# GlcNAc-PI de-N-acetylase (SCO7632) in Streptomyces coelicolor

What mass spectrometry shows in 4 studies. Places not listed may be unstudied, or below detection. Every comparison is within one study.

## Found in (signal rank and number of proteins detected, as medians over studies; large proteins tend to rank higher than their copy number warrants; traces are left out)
- cultured cells: no. 1100 of 1900 (3 studies, 140 to 1100)

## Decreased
- 41 h vs 29 h after inoculation (after vs before phosphate depletion) — mycelium of Streptomyces coelicolor M145 from batch fermentations — 4x (n=3)
- strain 2H1A vs wild type — Streptomyces coelicolor colonies grown on SFM agar — quantified only in Wild type (n=3)
- strain 2H1I vs wild type — Streptomyces coelicolor colonies grown on SFM agar — quantified only in Wild type (n=3)
- strain 8H1B vs wild type — Streptomyces coelicolor colonies grown on SFM agar — quantified only in Wild type (n=3)
- strain 9H1B vs wild type — Streptomyces coelicolor colonies grown on SFM agar — quantified only in Wild type (n=3)